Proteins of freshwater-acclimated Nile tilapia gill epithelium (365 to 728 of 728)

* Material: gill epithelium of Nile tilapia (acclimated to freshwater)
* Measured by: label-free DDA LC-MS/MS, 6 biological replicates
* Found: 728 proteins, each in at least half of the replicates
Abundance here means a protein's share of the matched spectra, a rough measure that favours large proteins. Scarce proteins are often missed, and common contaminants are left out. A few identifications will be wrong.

gene_or_accession	protein_name	abundance (%)	seen_in
XP_005462414.1		0.047	6/6
XP_003440415.1		0.047	5/6
XP_003455278.1	protein S100-A14	0.046	5/6
XP_003443517.1	60S ribosomal protein L7	0.046	5/6
XP_019221194.1	granzyme A isoform X1	0.046	6/6
XP_003452492.1	ictacalcin	0.045	6/6
XP_003446889.1	lipocalin	0.045	6/6
XP_025767027.1	plectin isoform X3	0.045	5/6
XP_003438172.1	proteasome subunit alpha-type 8	0.045	5/6
XP_005479059.3	mast cell protease 1A-like	0.045	5/6
XP_025757404.1	basement membrane-specific heparan sulfate proteoglycan core protein isoform X9	0.045	6/6
XP_003440740.1	proteasome subunit alpha type-6	0.044	6/6
XP_005478611.1	ras-related protein Rab-5A	0.044	6/6
XP_019212925.1	uncharacterized protein LOC106097367	0.044	5/6
XP_003451438.1	AP-1 complex subunit beta-1	0.044	5/6
XP_003455225.1	heterogeneous nuclear ribonucleoprotein A/B	0.044	6/6
XP_003447221.1	prolyl endopeptidase	0.044	5/6
XP_003453702.2	60S acidic ribosomal protein P2	0.044	6/6
XP_003442447.1	perforin-1	0.044	4/6
XP_003453593.3	fetuin-B	0.043	6/6
XP_003456928.1	actin-related protein 2/3 complex subunit 1A isoform X1	0.043	6/6
XP_003450937.1	protein S100-P	0.043	6/6
XP_003452062.1	NADH-cytochrome b5 reductase 3	0.043	6/6
XP_019202521.1	non-muscle caldesmon isoform X4	0.042	6/6
XP_003438780.1	cytochrome b-c1 complex subunit 2, mitochondrial isoform X2	0.042	6/6
XP_005462919.1	periplakin	0.042	5/6
XP_003452105.1	myotrophin	0.041	5/6
XP_005472242.1	complement factor B	0.041	6/6
XP_025760814.1	uncharacterized protein LOC112845609	0.041	4/6
XP_013129304.1	uncharacterized protein LOC100703628 isoform X1	0.041	6/6
XP_003455014.1	adenylate kinase isoenzyme 1 isoform X2	0.041	6/6
XP_003446886.1	pyruvate dehydrogenase E1 component subunit alpha, mitochondrial	0.041	6/6
XP_003444133.3	fatty acid-binding protein, heart	0.041	6/6
XP_025767537.1	complement C1r subcomponent-like	0.041	5/6
XP_003438788.2	cAMP-dependent protein kinase type I-alpha regulatory subunit	0.041	4/6
XP_019220688.1	sorcin	0.041	5/6
XP_019220908.1	prothrombin	0.04	5/6
XP_003452273.1	hydroxyacyl-coenzyme A dehydrogenase, mitochondrial	0.04	5/6
XP_003458990.1	laminin subunit gamma-1 isoform X1	0.04	6/6
XP_003443814.1	eukaryotic translation initiation factor 3 subunit I	0.04	6/6
XP_003447583.1	thioredoxin isoform X3	0.04	5/6
XP_025753794.1	uncharacterized protein LOC100702702 isoform X29	0.04	4/6
XP_005469357.1	keratin, type II cytoskeletal 8	0.039	6/6
XP_003449563.1	isocitrate dehydrogenase	0.039	5/6
XP_005479202.1	sulfhydryl oxidase 1	0.039	6/6
XP_005474636.1	vasodilator-stimulated phosphoprotein isoform X1	0.039	5/6
XP_003448297.2	extended synaptotagmin-1	0.039	5/6
XP_003459521.1	eukaryotic translation initiation factor 5A-1	0.038	5/6
XP_003442055.1	LIM and SH3 domain protein 1 isoform X1	0.038	6/6
XP_003452538.1	uncharacterized protein LOC100709534	0.038	3/6
XP_003449847.1	calpain small subunit 1	0.038	5/6
XP_003444141.1	60S ribosomal protein L30	0.038	5/6
XP_005465021.1	actin-related protein 2/3 complex subunit 5	0.038	6/6
XP_005463336.1	beta-2-glycoprotein 1	0.038	5/6
XP_003442099.1	40S ribosomal protein S11	0.038	6/6
XP_003458587.1	60S ribosomal protein L11	0.038	6/6
XP_003452494.1	protein S100-A10	0.037	5/6
rpl18	Large ribosomal subunit protein eL18	0.036	6/6
XP_003444356.1	annexin A4	0.036	5/6
XP_003456240.1	proteasome subunit alpha type-3	0.036	5/6
XP_005461642.1	fibrillin-1	0.036	6/6
XP_003442945.1	trifunctional enzyme subunit alpha, mitochondrial	0.035	6/6
XP_005455082.1		0.035	5/6
XP_013124905.2	synaptic vesicle membrane protein VAT-1 homolog	0.035	4/6
XP_019207568.1	tubulin alpha chain	0.035	6/6
XP_003444621.1	macrophage migration inhibitory factor	0.035	5/6
XP_003444865.1	glutathione S-transferase Mu 3	0.035	6/6
XP_003449506.2	neoverrucotoxin subunit alpha-like	0.034	4/6
XP_003444374.1		0.034	6/6
XP_003452180.1	60S ribosomal protein L9	0.034	4/6
XP_003451394.2	granzyme B(G,H)	0.034	5/6
XP_003439750.1	alpha-aminoadipic semialdehyde dehydrogenase	0.034	5/6
XP_003456613.1	ras-related C3 botulinum toxin substrate 2	0.034	5/6
XP_003449709.1	beta-hexosaminidase subunit beta isoform X2	0.034	6/6
XP_005473244.1		0.034	5/6
XP_003447598.1		0.034	6/6
XP_003445358.1	translationally-controlled tumor protein	0.033	6/6
XP_003449841.1	DNA-(apurinic or apyrimidinic site) lyase	0.033	4/6
XP_003443576.1	thioredoxin domain-containing protein 5	0.033	4/6
XP_019213392.1		0.033	6/6
XP_003449335.1	TRPM8 channel-associated factor homolog	0.033	5/6
XP_003443274.1	3-mercaptopyruvate sulfurtransferase	0.033	6/6
XP_003437607.1	cytochrome c oxidase subunit 5A, mitochondrial	0.033	5/6
XP_003440565.1	ubiquitin-conjugating enzyme E2 N	0.033	3/6
XP_003458136.1		0.033	4/6
XP_003443545.1	protein disulfide-isomerase A4	0.033	6/6
XP_003446030.1	40S ribosomal protein S21	0.033	4/6
XP_003450544.2	40S ribosomal protein S19	0.033	5/6
XP_003453208.1	ras-related protein Rab-2A	0.032	6/6
XP_003453757.1	14-3-3 protein epsilon isoform X1	0.032	5/6
XP_003451757.1	eosinophil peroxidase-like isoform X1	0.032	6/6
XP_019212743.1	protein NLRC3-like	0.032	5/6
XP_003451897.2	deoxyribonuclease-1 isoform X1	0.032	6/6
XP_003448493.1	medium-chain specific acyl-CoA dehydrogenase, mitochondrial	0.032	6/6
XP_003460088.1	40S ribosomal protein S18	0.031	6/6
XP_003444862.1	ATP synthase F(0) complex subunit B1, mitochondrial	0.031	6/6
XP_003439905.1	ATP synthase subunit delta, mitochondrial	0.031	6/6
XP_019216562.1	maltase-glucoamylase, intestinal	0.031	5/6
XP_003457513.1	glutamate dehydrogenase 1, mitochondrial	0.031	6/6
XP_003451515.1	ATP synthase subunit alpha, mitochondrial isoform X1	0.031	6/6
XP_003451083.1	3-ketoacyl-CoA thiolase, mitochondrial	0.031	5/6
XP_003456470.1	ammonium transporter Rh type B	0.031	4/6
XP_003454070.1	THO complex subunit 4	0.031	5/6
XP_019207532.1	tubulin alpha-1C chain	0.031	5/6
XP_025759994.1	eotaxin-like	0.031	5/6
XP_003458719.1	26S proteasome regulatory subunit 7	0.031	5/6
XP_019212767.1	alpha-2-macroglobulin	0.03	6/6
XP_003451660.1	ES1 protein homolog, mitochondrial	0.03	4/6
XP_005451204.1	60S ribosomal protein L5	0.03	6/6
NP_001266564.1		0.03	5/6
XP_025763850.1	integrin alpha-L isoform X2	0.03	6/6
XP_005472267.1	T-complex protein 1 subunit theta isoform X1	0.03	4/6
XP_005472678.1	pyruvate kinase PKM isoform X1	0.029	5/6
XP_025762366.1	immunoglobulin mu heavy chain-like isoform X1	0.029	4/6
XP_019212896.1	alpha-2-macroglobulin isoform X1	0.029	6/6
XP_003453408.1	peroxiredoxin-1	0.029	4/6
XP_003440748.1	SH3 domain-binding glutamic acid-rich-like protein 3	0.028	4/6
XP_019204662.1		0.028	5/6
XP_019212738.1	alpha-2-macroglobulin	0.028	6/6
XP_003459672.1	grancalcin	0.028	6/6
XP_003447953.1	myosin-9 isoform X1	0.028	6/6
XP_003448365.1	protein ABHD14B	0.028	4/6
XP_019216690.1	actin-related protein 2/3 complex subunit 3	0.028	5/6
XP_019205294.1		0.028	5/6
XP_003450414.1	ependymin	0.028	4/6
XP_003442496.1		0.028	3/6
XP_003447511.1	coatomer subunit alpha	0.027	5/6
NP_001266584.1	60S ribosomal protein L32	0.027	5/6
XP_019206135.1	glutathione S-transferase A isoform X5	0.027	5/6
XP_003454001.1	arginine--tRNA ligase, cytoplasmic isoform X1	0.027	4/6
XP_019219275.1	high mobility group protein B1	0.027	6/6
XP_013130005.1	nucleophosmin	0.027	6/6
XP_003453119.1	dihydrolipoyllysine-residue succinyltransferase component of 2-oxoglutarate dehydrogenase complex, mitochondrial	0.027	5/6
XP_003452505.1	hepatoma-derived growth factor	0.026	4/6
XP_005451428.1	protein AMBP	0.026	6/6
XP_005477380.1		0.026	4/6
XP_005455531.1		0.026	3/6
XP_003451088.1	septin-2	0.026	4/6
XP_003442322.1	60S ribosomal protein L13	0.026	4/6
XP_003441659.1	non-histone chromosomal protein HMG-14A isoform X1	0.026	6/6
XP_003437838.1	septin-2B isoform X2	0.026	6/6
XP_003446212.1	aldehyde dehydrogenase, mitochondrial	0.025	5/6
XP_003457109.1	3-hydroxyacyl-CoA dehydrogenase type-2	0.025	5/6
XP_005450218.1	N-acylethanolamine-hydrolyzing acid amidase	0.025	5/6
XP_003443121.1	myosin-9 isoform X1	0.025	6/6
XP_003450745.1		0.025	4/6
XP_003446872.2	60S ribosomal protein L23a	0.025	4/6
XP_003459471.1	stress-70 protein, mitochondrial	0.025	5/6
XP_003451999.1	inorganic pyrophosphatase	0.025	4/6
XP_003455932.1	NADH-ubiquinone oxidoreductase 75 kDa subunit, mitochondrial	0.025	6/6
XP_003441885.1		0.025	5/6
XP_003442652.1	60S ribosomal protein L3	0.024	6/6
XP_003446214.2	rRNA 2'-O-methyltransferase fibrillarin	0.024	5/6
XP_003450753.1	aldose reductase	0.024	5/6
XP_003452137.1	polyadenylate-binding protein 1	0.024	6/6
XP_005461078.1	unconventional myosin-Ic isoform X1	0.024	5/6
XP_003450526.3	adenylosuccinate synthetase isozyme 2 isoform X1	0.024	5/6
XP_019206328.1		0.024	5/6
XP_003446082.1		0.024	4/6
XP_003452633.1	cathepsin D	0.024	4/6
XP_003459757.1	glycogen phosphorylase, muscle form	0.024	5/6
XP_025766867.1	uncharacterized protein LOC106098362	0.023	6/6
XP_005461836.1	histone H1-like	0.023	4/6
XP_003440479.1	annexin A2-A	0.023	4/6
XP_003441865.1	voltage-dependent anion-selective channel protein 2	0.023	5/6
XP_003438501.2	histone H1.0-B	0.023	5/6
NP_001266637.1	T-complex protein 1 subunit beta	0.023	4/6
XP_005462584.1	scavenger receptor cysteine-rich type 1 protein M130	0.023	5/6
XP_003454412.1	serum paraoxonase/arylesterase 2	0.023	4/6
XP_003455906.1		0.023	5/6
XP_003454570.1	saccharopine dehydrogenase-like oxidoreductase	0.023	5/6
XP_003451264.1	ras-related protein Rab-11A	0.023	5/6
XP_003452008.1	annexin A11 isoform X1	0.023	4/6
XP_003452386.1	peptidyl-prolyl cis-trans isomerase FKBP2	0.022	5/6
XP_013125383.1		0.022	6/6
XP_003451887.1		0.022	6/6
XP_003444830.1	nuclease-sensitive element-binding protein 1 isoform X2	0.022	5/6
XP_019212732.1	alpha-2-macroglobulin isoform X2	0.022	5/6
XP_003444394.1	small nuclear ribonucleoprotein Sm D3	0.022	5/6
XP_005458740.1	complement C3	0.022	5/6
XP_019222406.1		0.022	6/6
NP_001266487.1	plasma protease C1 inhibitor precursor	0.021	5/6
XP_019221438.2	endonuclease domain-containing 1 protein	0.021	3/6
XP_003449352.1	proteasome subunit alpha type-6	0.021	5/6
XP_003456351.1	14-3-3 protein epsilon isoform X1	0.021	6/6
XP_003454565.1	proteasome subunit beta type-1	0.021	5/6
XP_003440913.2	ATP synthase-coupling factor 6, mitochondrial	0.02	6/6
XP_005461971.1	galectin-3	0.02	4/6
XP_005453948.1	glutathione S-transferase A	0.02	5/6
XP_003444268.1		0.02	6/6
XP_003453210.1		0.02	5/6
XP_019206977.1	sodium/potassium-transporting ATPase subunit alpha-1 isoform X5	0.02	4/6
XP_003441657.1	40S ribosomal protein S25	0.02	4/6
XP_013130330.1	putative aminopeptidase W07G4.4	0.02	3/6
XP_013125582.1	cathepsin D	0.02	5/6
XP_019212734.1	alpha-2-macroglobulin	0.02	5/6
XP_005474429.1	calcium/calmodulin-dependent protein kinase type II subunit gamma isoform X28	0.019	3/6
XP_003455445.2	very-long-chain 3-oxoacyl-CoA reductase	0.019	5/6
XP_003442064.1	prohibitin	0.018	4/6
XP_013126777.1		0.018	5/6
XP_019202528.1	fetuin-B	0.018	5/6
XP_003456595.1	glutathione S-transferase theta-3 isoform X2	0.018	4/6
XP_003453678.1	serine/threonine-protein phosphatase 2B catalytic subunit alpha isoform isoform X3	0.018	6/6
XP_003446285.1	MARCKS-related protein	0.018	4/6
XP_003442325.2	lysine--tRNA ligase isoform X2	0.018	5/6
XP_005452602.1		0.018	3/6
XP_003446295.1	ras-related protein Rab-10	0.018	4/6
XP_025761385.1	ependymin	0.018	5/6
XP_019210013.1	programmed cell death 1 ligand 1	0.017	5/6
XP_019217341.1	mannose-binding protein C	0.017	4/6
XP_003454564.1	26S proteasome regulatory subunit 6A	0.017	4/6
XP_003448191.1	60S ribosomal protein L10a isoform X1	0.017	4/6
XP_003445019.1	ubiquitin-conjugating enzyme E2 N	0.017	6/6
XP_003445531.1	alcohol dehydrogenase 1	0.017	5/6
XP_003437601.1	xaa-Pro dipeptidase	0.017	5/6
XP_003457841.1	ladderlectin-like	0.017	3/6
XP_013128508.1		0.017	4/6
XP_003449999.1	sialic acid synthase	0.017	3/6
XP_003443740.1	proteasome subunit alpha type-2	0.017	3/6
XP_019209098.1	thioredoxin isoform X2	0.016	5/6
XP_003450629.1	cell division control protein 42 homolog	0.016	6/6
XP_005453304.1	calnexin	0.016	4/6
XP_019208494.1		0.016	6/6
XP_003460205.1		0.016	6/6
XP_003437817.1	40S ribosomal protein S28	0.016	5/6
XP_003448021.2	proteasome subunit beta type-3	0.016	3/6
XP_003443186.1	uncharacterized protein LOC100701629	0.016	4/6
XP_003449003.1	eukaryotic translation initiation factor 3 subunit K isoform X2	0.016	4/6
XP_003450579.1	electron transfer flavoprotein subunit beta	0.016	4/6
XP_005478805.2		0.016	4/6
XP_003447499.1	integrin beta-1	0.016	3/6
naca	Nascent polypeptide-associated complex subunit alpha	0.015	5/6
XP_003449549.1	succinate--CoA ligase	0.015	4/6
XP_003457077.1	ubiquitin-conjugating enzyme E2 L3	0.015	4/6
XP_003443122.3	40S ribosomal protein SA	0.015	4/6
XP_003455042.1	V-type proton ATPase subunit B, brain isoform	0.015	4/6
XP_003441487.1	serine/arginine-rich splicing factor 3	0.015	4/6
XP_005455572.1	sodium/potassium-transporting ATPase subunit alpha-3 isoform X2	0.015	4/6
XP_005461655.1	ras-related protein R-Ras isoform X1	0.015	5/6
XP_013129042.1	glutathione S-transferase A	0.015	5/6
XP_003458480.1	serine/threonine-protein phosphatase 2A catalytic subunit beta isoform	0.015	3/6
XP_003456348.1	26S proteasome non-ATPase regulatory subunit 2	0.015	3/6
XP_025753024.1	titin-like	0.014	3/6
XP_003451489.1	GTP-binding protein SAR1b	0.014	3/6
XP_005461662.1	protein arginine N-methyltransferase 1 isoform X2	0.014	3/6
XP_003449855.1	acetyl-CoA acetyltransferase, mitochondrial	0.014	5/6
XP_003455999.1		0.014	5/6
XP_019215511.1	programmed cell death protein 4 isoform X1	0.014	5/6
XP_019202498.1	complement C5	0.014	4/6
XP_025759132.1	NACHT, LRR and PYD domains-containing protein 12 isoform X12	0.014	3/6
XP_003455986.1	integrin-linked protein kinase	0.014	6/6
XP_019203957.1	60S ribosomal protein L34	0.014	6/6
XP_003439727.1	granzyme G	0.014	5/6
XP_003440282.1		0.014	4/6
XP_003452490.1	40S ribosomal protein S27	0.014	4/6
XP_003452311.1	acidic leucine-rich nuclear phosphoprotein 32 family member B	0.014	3/6
XP_003458780.1	serine/threonine-protein phosphatase alpha-2 isoform	0.014	3/6
XP_003453077.1	isovaleryl-CoA dehydrogenase, mitochondrial	0.013	4/6
XP_005470754.1	carbonic anhydrase 12	0.013	3/6
XP_019209202.1		0.013	5/6
XP_003448258.1	F-actin-capping protein subunit alpha-1	0.013	6/6
XP_003437578.3	trans-1,2-dihydrobenzene-1,2-diol dehydrogenase	0.013	6/6
XP_005449278.1	carboxylesterase 5A isoform X4	0.013	5/6
XP_019220752.1	uncharacterized protein LOC109194303	0.013	5/6
XP_005451974.1	tubulin alpha chain-like	0.013	5/6
XP_003442927.1	propionyl-CoA carboxylase beta chain, mitochondrial	0.013	5/6
XP_003454134.1	calpain-9	0.013	4/6
XP_003453011.1	mitochondrial pyruvate carrier 2	0.012	3/6
XP_003454569.1	cathepsin B	0.012	4/6
XP_005460801.3		0.012	4/6
XP_003455074.1	60S ribosomal protein L35	0.012	4/6
XP_003459300.1	mamu class II histocompatibility antigen, DR alpha chain	0.012	3/6
XP_003437619.1	lactoylglutathione lyase	0.012	4/6
XP_003447592.1	actin-related protein 2 isoform X1	0.012	3/6
XP_005459945.1	26S proteasome non-ATPase regulatory subunit 1	0.012	4/6
XP_013122403.1		0.012	5/6
XP_005463426.2	myosin light chain kinase, smooth muscle isoform X1	0.012	5/6
XP_003448120.1	ATP synthase subunit gamma, mitochondrial isoform X1	0.012	3/6
XP_003442904.1		0.012	4/6
XP_025762035.1	immunoglobulin lambda-1 light chain-like isoform X2	0.012	4/6
XP_003447114.1	cytochrome b-c1 complex subunit Rieske, mitochondrial	0.012	4/6
XP_013125275.1		0.011	4/6
XP_003438343.1	alpha-actinin-2 isoform X1	0.011	3/6
XP_025758228.1	H-2 class I histocompatibility antigen, Q9 alpha chain	0.011	3/6
XP_003440107.1	asparagine--tRNA ligase, cytoplasmic	0.011	3/6
XP_003443633.1	60S ribosomal protein L21	0.011	4/6
XP_025763225.1		0.011	3/6
XP_003450263.2	ATP-dependent 6-phosphofructokinase, platelet type isoform X2	0.011	3/6
XP_003446529.1		0.011	3/6
XP_003450637.1	perlucin-like protein	0.011	3/6
XP_013121575.1	leucine-rich alpha-2-glycoprotein	0.011	3/6
XP_005455446.2		0.011	3/6
XP_003442292.1	cytochrome c oxidase subunit 4 isoform 1, mitochondrial	0.011	3/6
XP_003442598.1	nucleoside diphosphate kinase B	0.011	3/6
XP_003440460.1	pro-cathepsin H	0.011	4/6
XP_003455994.1	actin, cytoplasmic 1	0.011	4/6
XP_003458682.1	elongation factor 1-beta	0.011	3/6
XP_019216112.1	ras-related protein Rab-1A	0.011	3/6
XP_019212736.1	alpha-2-macroglobulin isoform X1	0.011	3/6
XP_013129772.1	coronin-7 isoform X3	0.011	3/6
XP_003448129.1	cullin-associated NEDD8-dissociated protein 1	0.01	4/6
XP_013128555.1	methionine aminopeptidase 2	0.01	4/6
XP_005451101.1	fibulin-1 isoform X1	0.01	4/6
XP_019219613.1	rho-related GTP-binding protein RhoG	0.0099	4/6
XP_003457491.1	serine/threonine-protein kinase OSR1	0.0099	4/6
XP_019212848.1	arachidonate 15-lipoxygenase B-like isoform X1	0.0098	3/6
NP_001269819.1	T-complex protein 1 subunit eta	0.0095	4/6
XP_019219594.1	calpain-1 catalytic subunit isoform X1	0.0095	4/6
XP_003445761.1	BTB/POZ domain-containing protein KCTD12	0.0092	3/6
XP_019206141.1		0.0092	3/6
XP_003450634.1	triosephosphate isomerase B	0.0091	4/6
XP_019208965.1	coagulation factor XIII A chain	0.0091	4/6
XP_019216850.1		0.0091	4/6
XP_003445278.1	ADP/ATP translocase 2	0.0091	4/6
XP_005477433.1	plasma alpha-L-fucosidase	0.0091	3/6
XP_005463996.1		0.0091	3/6
XP_003455222.1	gastrotropin	0.0088	4/6
XP_003449550.1	S-formylglutathione hydrolase	0.0088	4/6
XP_003456181.1		0.0088	4/6
XP_019201466.1		0.0087	3/6
XP_013127783.1		0.0085	3/6
XP_003450261.1	copine-3 isoform X1	0.0085	3/6
XP_019208618.1	collagen alpha-6(IV) chain isoform X1	0.0085	3/6
XP_003441860.1	peptidyl-prolyl cis-trans isomerase A	0.0085	3/6
XP_003449988.1	superoxide dismutase	0.0085	3/6
XP_003442732.1	26S proteasome non-ATPase regulatory subunit 6	0.0084	4/6
XP_003447868.2		0.0081	3/6
XP_003454172.1	puromycin-sensitive aminopeptidase isoform X1	0.0081	3/6
XP_019211807.1	ladderlectin-like	0.0081	3/6
XP_003448201.1		0.0081	3/6
XP_003454155.1	actin, alpha cardiac	0.0073	3/6
XP_019206134.1	glutathione S-transferase A	0.0069	3/6
XP_003450008.1	structural maintenance of chromosomes protein 3	0.0069	3/6
XP_005457302.1	26S proteasome non-ATPase regulatory subunit 4	0.0069	3/6
XP_003445448.1	aspartate--tRNA ligase, cytoplasmic	0.0069	3/6
XP_005456287.1	integrin alpha-1	0.0069	3/6
XP_005462040.1	protein argonaute-2	0.0069	3/6
XP_005451498.1	transcriptional activator protein Pur-beta	0.0069	3/6
XP_003453021.1		0.0069	3/6
XP_003451041.1	endoplasmic reticulum resident protein 44	0.0069	3/6
XP_003450729.1	40S ribosomal protein S9	0.0069	3/6
XP_003452621.1	mitochondrial import receptor subunit TOM70	0.0062	3/6
XP_013131145.2	glucose-6-phosphate 1-dehydrogenase isoform X1	0.0062	3/6
XP_003445944.1	ES1 protein homolog, mitochondrial	0.0062	3/6
XP_005453400.1	KH domain-containing, RNA-binding, signal transduction-associated protein 1	0.0062	3/6
XP_003454094.1	caveolae-associated protein 1	0.0062	3/6
XP_003451113.1		0.0062	3/6
XP_013122639.1	basigin isoform X2	0.0059	3/6
XP_003447376.1	ATP synthase subunit beta, mitochondrial	0.0058	3/6
XP_019222717.1		0.0058	3/6
XP_003443141.1		0.0058	3/6
XP_025762919.1	heterochromatin protein 1-binding protein 3 isoform X1	0.0055	3/6
XP_019220232.1	cathepsin S	0.0055	3/6
XP_005476160.1	coatomer subunit beta'	0.0055	3/6
XP_003448663.1	hexokinase-2 isoform X2	0.0055	3/6
XP_019220968.1	GTPase IMAP family member 8 isoform X1	0.0055	3/6
XP_003453232.1	long-chain specific acyl-CoA dehydrogenase, mitochondrial	0.0055	3/6
XP_003443548.1	V-type proton ATPase catalytic subunit A	0.0055	3/6
XP_005479021.1	plasminogen activator inhibitor 1 RNA-binding protein isoform X6	0.0055	3/6
XP_003454176.1	T-complex protein 1 subunit delta	0.0055	3/6
XP_005451937.1		0.0055	3/6
XP_003440905.1	acyl-CoA-binding protein	0.0055	3/6
XP_003442341.1	coatomer subunit beta	0.0055	3/6
XP_003444775.1	pre-mRNA-processing factor 19	0.0055	3/6